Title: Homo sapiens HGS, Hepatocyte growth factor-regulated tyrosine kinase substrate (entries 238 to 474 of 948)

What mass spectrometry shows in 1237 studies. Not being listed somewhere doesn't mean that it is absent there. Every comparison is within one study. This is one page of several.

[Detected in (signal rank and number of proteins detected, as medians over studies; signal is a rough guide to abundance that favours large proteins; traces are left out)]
* THP-1 macrophages (Homo sapiens with Vaccinia virus); rank 1600 of 7200 (1 study)
* meibomian gland carcinoma cells; rank 1100 of 3800 (1 study)
* kidney tubulointerstitium; rank 1500 of 6800 (1 study)
* iPSC-derived astrocytes; rank 1500 of 6800 (4 studies, 820 to 4600)
* blood; rank 1100 of 3400 (1 study)
* gingival fibroblasts (Homo sapiens with Human alphaherpesvirus 1); rank 1300 of 5200 (1 study)
* AC16 cells; rank 1500 of 6500 (2 studies, 1300 to 1700)
* QH cells; rank 1100 of 3500 (1 study)
* HCCLM3 cells; rank 1400 of 5800 (1 study)
* skin mast cells; rank 1000 of 2900 (1 study)
* urothelial tumoroids; rank 1200 of 3800 (1 study)
* intrahepatic cholangiocarcinoma cell lines; rank 970 of 2700 (1 study)
* NALM-6 cells; rank 1700 of 8100 (1 study)
* NIH:OVCAR-3 cells; rank 1300 of 4900 (1 study)
* SK-N-BE(2) cells; rank 1500 of 6600 (2 studies, 1400 to 1600)
* right atrium; rank 1400 of 5200 (2 studies, 1100 to 1600)
* DKFZ-BT40 cells; rank 1400 of 5600 (1 study)
* temporal lobe; rank 1200 of 3800 (1 study)
* medulla oblongata; rank 1000 of 2900 (1 study)
* H460 cells; rank 1300 of 4800 (2 studies, 1200 to 1400)
* iris; rank 1000 of 2800 (1 study)
* pancreatic duct-like organoids; rank 1400 of 5200 (2 studies, 1000 to 1800)
* fibroblasts (Homo sapiens with human cytomegalovirus); rank 1600 of 6600 (1 study)
* aortic endothelial cells; rank 1500 of 6100 (2 studies, 1400 to 1600)
* A431 cells; rank 1700 of 7900 (3 studies, 1400 to 2200)
* SK-N-BE(2) cells (Homo sapiens with Human alphaherpesvirus 3); rank 1400 of 5600 (1 study)
* T-ALL cells; rank 1700 of 7500 (1 study)
* Flp-In 293 cells; rank 1700 of 7700 (1 study)
* MKL-1 cells (Homo sapiens with Merkel cell polyomavirus); rank 1200 of 3900 (1 study)
* pancreatic islets; rank 1300 of 4700 (3 studies, 1100 to 1800)
* SK-MEL-239 cells; rank 1300 of 4700 (1 study)
* SK-MEL-147 cells; rank 1700 of 8000 (1 study)
* parietal cortex; rank 1200 of 3700 (1 study)
* H441 cells; rank 1700 of 7600 (3 studies, 1500 to 2100)
* IGROV1 cells; rank 1400 of 5200 (1 study)
* brain; rank 1300 of 4700 (5 studies, 540 to 1900)
* RCC4 cells; rank 1500 of 6300 (1 study)
* glioma stem cells; rank 1800 of 8500 (2 studies)
* SK-N-SH cells; rank 1100 of 3300 (1 study)
* HEK293 Flp-In cells; rank 1800 of 8400 (1 study)
* skin-derived mast cells; rank 1200 of 4100 (1 study)
* OVSAHO cells; rank 1400 of 5000 (1 study)
* endothelial cells; rank 1300 of 4300 (1 study)
* MEG-01 cells; rank 1700 of 7300 (2 studies, 840 to 2500)
* HCT116 cells; rank 1400 of 5400 (32 studies, middle half 1300 to 1600)
* THP-1 macrophages; rank 1400 of 5200 (8 studies, middle half 1200 to 1700)
* H1975 cells; rank 1100 of 3000 (1 study)
* A549-ACE2 cells (Homo sapiens with Severe acute respiratory syndrome coronavirus 2); rank 1500 of 5700 (3 studies, 500 to 1600)
* T47D cells; rank 1400 of 5200 (6 studies, 600 to 3400)
* cultured cancer cells; rank 1800 of 8300 (1 study)
* RERF-LC-KJ cells; rank 1100 of 3300 (1 study)
* TIG-3 cells; rank 1600 of 6700 (1 study)
* thoracic aorta; rank 1600 of 6800 (1 study)
* myotubes; rank 1200 of 3700 (2 studies, 1100 to 1300)
* endothelial colony forming cells; rank 1800 of 8300 (1 study)
* CD34+ hematopoietic stem/progenitor cells; rank 1700 of 7000 (1 study)
* SK-N-SH cells (Homo sapiens with West Nile virus); rank 1100 of 3200 (1 study)
* BT40 cells; rank 1400 of 4600 (1 study)
* organotypic epidermis; rank 1600 of 6700 (1 study)
* motor cortex; rank 1100 of 3000 (1 study)
* A549 cells (Homo sapiens with Influenza B virus); rank 1500 of 5300 (1 study)
* KMS-34 cells; rank 1400 of 4700 (1 study)
* imBMEP-A cells; rank 1200 of 3500 (1 study)
* UPMD2 cells; rank 1100 of 3200 (1 study)
* A549 cells (Homo sapiens with Influenza A virus); rank 1700 of 7100 (4 studies, 1100 to 1800)
* UPMM3 cells; rank 1100 of 3200 (1 study)
* stem cell-derived cardiomyocyte aggregates; rank 1300 of 4000 (1 study)
* SK-N-SH cells (Homo sapiens with Japanese encephalitis virus); rank 1100 of 3200 (1 study)
* A2780 cells; rank 1700 of 7300 (3 studies, 1500 to 2000)
* WI-38 cells; rank 1000 of 2500 (1 study)
* iPSC-derived midbrain dopaminergic neurons; rank 1700 of 6800 (2 studies, 1200 to 2100)
* LN-229 cells; rank 1100 of 2900 (1 study)
* BT-474 cells; rank 1600 of 5800 (4 studies, 1100 to 3800)
* adipose tissue mast cells; rank 1100 of 3000 (1 study)
* A549-ACE2 cells; rank 1500 of 5700 (3 studies, 580 to 1600)
* bone marrow mesenchymal progenitor cells; rank 1200 of 3500 (1 study)
* NCI-H1568 cells; rank 1700 of 7200 (1 study)
* Calu-3 cells (Homo sapiens with Severe acute respiratory syndrome coronavirus 2); rank 1800 of 7400 (4 studies, 1200 to 2200)
* microglia; rank 1700 of 7200 (1 study)
* MM6 cells; rank 1600 of 5900 (1 study)
* ovarian tumor; rank 1800 of 7300 (3 studies, 1700 to 1800)
* A1847 cells; rank 1400 of 4400 (1 study)
* MCF-7 cells; rank 1400 of 4600 (30 studies, middle half 1200 to 1800)
* kidney cortex; rank 1400 of 4600 (2 studies)
* NCH82 cells; rank 1100 of 2600 (1 study)
* LS1034 cells; rank 1800 of 7900 (1 study)
* hTERT-BJ-5ta fibroblasts; rank 1000 of 2300 (1 study)
* OCI cells; rank 1100 of 2900 (1 study)
* H9 embryonic stem cells; rank 1400 of 4600 (1 study)
* BxPC-3 cells; rank 1200 of 3300 (3 studies, 1200 to 1600)
* prostate cancer cells; rank 1800 of 7100 (3 studies, 920 to 2900)
* A549-ACE2 cells (Homo sapiens with Severe acute respiratory syndrome-related coronavirus); rank 1600 of 5700 (1 study)
* U1 cells (Homo sapiens with Human immunodeficiency virus 1); rank 1700 of 6400 (1 study)
* podocytes; rank 1100 of 2700 (2 studies, 860 to 1300)
* BLM cells; rank 1800 of 7700 (1 study)
* lung microvascular endothelial cells; rank 1400 of 4600 (1 study)
* EBC-1 cells; rank 1500 of 5000 (2 studies, 1000 to 1900)
* cholangiocytes; rank 1800 of 7500 (1 study)
* Ishikawa cells; rank 1500 of 5400 (2 studies, 1200 to 1900)
* Huh7 cells; rank 1800 of 7300 (10 studies, middle half 1700 to 2000)
* Huh7 cells (Homo sapiens with Severe acute respiratory syndrome coronavirus 2); rank 1600 of 5900 (2 studies, 1200 to 2000)
* urothelial tumor cells; rank 1300 of 3700 (1 study)
* olfactory neuroepithelial cells; rank 1100 of 2900 (1 study)
* pancreatic stroma; rank 1500 of 5300 (1 study)
* SW620 cells; rank 1700 of 6800 (3 studies, 1700 to 3300)
* RC-K8 cells; rank 1900 of 7800 (1 study)
* 293T cells (Homo sapiens with Severe acute respiratory syndrome coronavirus 2); rank 1800 of 7600 (1 study)
* 92-1 cells; rank 1200 of 2900 (1 study)
* AsPC-1 cells; rank 1300 of 4000 (3 studies, 1300 to 1400)
* SiHa cells (Homo sapiens with Human papillomavirus type 16); rank 1300 of 3900 (1 study)
* NCI-H929 cells; rank 2000 of 8500 (1 study)
* HAP1 cells; rank 1800 of 7100 (11 studies, middle half 1600 to 2100)
* Tig120 fibroblasts; rank 1300 of 3500 (1 study)
* PC-3 cells; rank 1600 of 5800 (10 studies, middle half 1400 to 2000)
* chronic lymphocytic leukemia cells; rank 1300 of 3800 (3 studies, 1200 to 1800)
* TT cells; rank 1900 of 8100 (1 study)
* Mono-Mac-6 cells; rank 1700 of 6000 (1 study)
* Flp-In T-REx 293 cells; rank 2000 of 8300 (1 study)
* bladder cancer cell lines; rank 1500 of 4900 (1 study)
* amygdala; rank 890 of 1700 (1 study)
* Ewing sarcoma xenograft tumors (Homo sapiens with Mus musculus); rank 1600 of 5600 (1 study)
* substantia nigra; rank 1500 of 5000 (2 studies, 1500 to 1600)
* OVCAR-3 cells; rank 1800 of 7300 (3 studies, 1000 to 3600)
* ovarian carcinoma; rank 1400 of 4400 (1 study)
* hematopoietic stem cells; rank 1300 of 3500 (1 study)
* Kasumi-1 cells; rank 1400 of 4500 (3 studies, 1200 to 1600)
* Caco-2 cells (Homo sapiens with Severe acute respiratory syndrome coronavirus 2); rank 1500 of 5100 (4 studies, 1400 to 1800)
* DKFZ-BT66 cells; rank 1600 of 5700 (1 study)
* esophagus; rank 1300 of 3400 (5 studies, 1100 to 2500)
* bone marrow reticulocytes; rank 900 of 1700 (1 study)
* HPAC cells; rank 1400 of 4300 (2 studies, 1200 to 1600)
* blood platelets; rank 1100 of 2600 (2 studies)
* granulosa cells; rank 1400 of 4000 (4 studies, 1300 to 1500)
* Panc-1 cells; rank 1600 of 5600 (8 studies, middle half 1400 to 1900)
* N/TERT keratinocytes; rank 1500 of 4700 (1 study)
* A375 cells; rank 1700 of 5800 (13 studies, middle half 1400 to 1900)
* embryonic stem cells; rank 1800 of 7100 (6 studies, 1200 to 2500)
* SUM159PT cells; rank 1600 of 5600 (5 studies, 1300 to 3300)
* meningioma; rank 1000 of 2100 (1 study)
* brain microvascular endothelial cells; rank 1500 of 4900 (5 studies, 990 to 2200)
* cerebral organoids; rank 1600 of 5400 (9 studies, middle half 1300 to 1800)
* exocrine pancreas parenchyma; rank 1700 of 5900 (1 study)
* SCC-25 cells; rank 1300 of 3300 (1 study)
* adrenal gland; rank 1700 of 6300 (3 studies, 1500 to 2100)
* THP-1 cells; rank 1700 of 5900 (12 studies, middle half 1600 to 2000)
* iPSC-derived cardioids; rank 1500 of 4600 (1 study)
* Jurkat cells; rank 1800 of 6200 (17 studies, middle half 1500 to 2100)
* glioblastoma tumor; rank 1200 of 3100 (1 study)
* K562 cells; rank 1700 of 6100 (21 studies, middle half 1300 to 2100)
* trophoblast stem cells; rank 1600 of 5200 (2 studies, 1400 to 1800)
* iPSC-derived neurons; rank 1800 of 6800 (6 studies, 730 to 2900)
* prostate cancer organoids; rank 1900 of 7100 (1 study)
* lung adenocarcinoma cells; rank 1900 of 7100 (2 studies, 1700 to 2000)
* lung; rank 1600 of 5300 (6 studies, 1200 to 2300)
* iPSC-derived cardiomyocytes; rank 1700 of 6100 (6 studies, 1200 to 2700)
* breast; rank 1700 of 5900 (3 studies, 1600 to 2700)
* keratinocytes; rank 1400 of 4100 (6 studies, 1200 to 2100)
* BeWo b30 cells; rank 1400 of 4000 (1 study)
* breast tumor; rank 1400 of 4100 (7 studies, 1000 to 2000)
* iPS cells; rank 1900 of 7100 (2 studies, 1800 to 2000)
* 2102Ep cells; rank 1300 of 3200 (1 study)
* 786-O cells; rank 1000 of 2200 (1 study)
* anterior lens capsule; rank 1700 of 5500 (1 study)
* epidermis; rank 1100 of 2400 (2 studies, 640 to 1600)
* bronchial epithelial cells; rank 1500 of 4600 (2 studies, 1000 to 2100)
* KURAMOCHI cells; rank 1600 of 5100 (1 study)
* OVCAR-8 cells; rank 1800 of 6000 (3 studies, 1500 to 1800)
* SW480 cells; rank 1900 of 6700 (8 studies, middle half 1700 to 2300)
* RS4;11 cells; rank 1700 of 5800 (1 study)
* Calu-3 cells; rank 2000 of 7400 (2 studies, 1800 to 2200)
* blood neutrophils; rank 1400 of 3800 (9 studies, middle half 1200 to 1500)
* KGN cells; rank 1500 of 4100 (3 studies, 1400 to 1700)
* tear fluid; rank 1300 of 3100 (3 studies, 890 to 2000)
* HUVEC-CS cells; rank 1800 of 5900 (1 study)
* dermal lymphatic endothelial cells; rank 1600 of 4600 (1 study)
* naive pluripotent stem cells; rank 1500 of 4300 (1 study)
* HL-60 cells; rank 1800 of 5700 (3 studies, 1300 to 2900)
* HEK293 cells; rank 1800 of 6000 (47 studies, middle half 1400 to 2300)
* ME-1 cells; rank 1800 of 5800 (1 study)
* nasal epithelium ALI culture; rank 1500 of 4300 (1 study)
* HT-1080 cells; rank 1600 of 5000 (5 studies, 920 to 2100)
* tumor pericytes; rank 1700 of 5600 (1 study)
* D283 Med cells; rank 2300 of 9600 (1 study)
* left atrium; rank 1700 of 5300 (1 study)
* HEK293T cells; rank 1700 of 5400 (44 studies, middle half 1400 to 2200)
* NCI-H23 cells; rank 1700 of 5400 (2 studies, 910 to 2500)
* proximal tubular epithelial cells; rank 1900 of 6400 (1 study)
* colon goblet cells; rank 1900 of 6800 (1 study)
* A673 cells; rank 1800 of 5900 (2 studies, 1700 to 1900)
* monocyte-derived macrophages; rank 1800 of 5700 (6 studies, 1100 to 3500)
* aortic valve; rank 1500 of 3800 (1 study)
* bone marrow plasma cells; rank 1700 of 4900 (2 studies, 1400 to 2000)
* MIA PaCa-2 cells; rank 1700 of 5200 (12 studies, middle half 1400 to 2000)
* JJN-3 cells; rank 2200 of 8400 (1 study)
* colorectal cancer organoids; rank 1900 of 6200 (3 studies, 980 to 2500)
* neutrophils; rank 1300 of 2900 (5 studies, 860 to 1700)
* nasal epithelium ALI culture (Homo sapiens with Severe acute respiratory syndrome coronavirus 2); rank 1600 of 4300 (1 study)
* occipital cortex; rank 1500 of 3800 (1 study)
* HCC1937 cells; rank 1500 of 4100 (1 study)
* HT-29 cells; rank 2100 of 7500 (5 studies, 730 to 2200)
* vertebra; rank 1800 of 5700 (1 study)
* SK-HEP-1 cells; rank 1500 of 3600 (1 study)
* IMR-32 cells; rank 1400 of 3200 (1 study)
* melanoma tumor; rank 1300 of 2700 (1 study)
* induced pluripotent stem cells; rank 2100 of 7500 (16 studies, middle half 1700 to 2400)
* THP-1 cells (Homo sapiens with Semliki Forest virus); rank 1700 of 4900 (1 study)
* KG-1 cells; rank 1900 of 6000 (1 study)
* Huh7 cells (Homo sapiens with SARS coronavirus); rank 1900 of 6500 (1 study)
* umbilical vein endothelial cells; rank 1800 of 5600 (4 studies, 1400 to 2900)
* colon organoids; rank 1800 of 5400 (2 studies)
* CD8+ T cells; rank 1300 of 2900 (1 study)
* C3A cells; rank 1400 of 3400 (1 study)
* liver metastasis; rank 2000 of 7000 (1 study)
* U937 cells; rank 1900 of 5800 (5 studies, 1700 to 2500)
* amnion; rank 1100 of 2100 (1 study)
* induced hepatocytes; rank 1900 of 5900 (1 study)
* MCF10A cells; rank 1900 of 6000 (8 studies, middle half 1700 to 2500)
* H4 neuroglioma cells; rank 1500 of 3500 (1 study)
* honeycomb cyst airway; rank 1500 of 3500 (1 study)
* H226 cells; rank 1400 of 3100 (1 study)
* NBL-S cells; rank 1600 of 3900 (1 study)
* LUHMES cells; rank 1700 of 4700 (2 studies, 1600 to 1800)
* 451Lu cells; rank 1600 of 4000 (1 study)
* HGEK-16 gingival keratinocytes (Homo sapiens with Aggregatibacter aphrophilus); rank 1400 of 3300 (1 study)
* A549 cells (Homo sapiens with Human adenovirus C serotype 5); rank 1900 of 5600 (1 study)
* frontal lobe; rank 1400 of 3000 (1 study)
* PeTa cells; rank 1500 of 3700 (1 study)
* bone marrow leukemic blasts; rank 1200 of 2200 (1 study)
* spleen; rank 1400 of 3200 (1 study)
* RD cells; rank 2200 of 7700 (2 studies, 2000 to 2400)
* patient-derived glioblastoma cells; rank 1600 of 4100 (1 study)
* KM12SM cells; rank 2100 of 6700 (1 study)
* high-grade glioma; rank 1700 of 4600 (1 study)
* UM-UC-3 cells; rank 1600 of 4100 (2 studies, 1600 to 1700)
* WaGa cells (Homo sapiens with Merkel cell polyomavirus); rank 1600 of 4200 (1 study)
* 293T cells; rank 1900 of 5400 (2 studies)
* Capan-2 cells; rank 1800 of 4900 (1 study)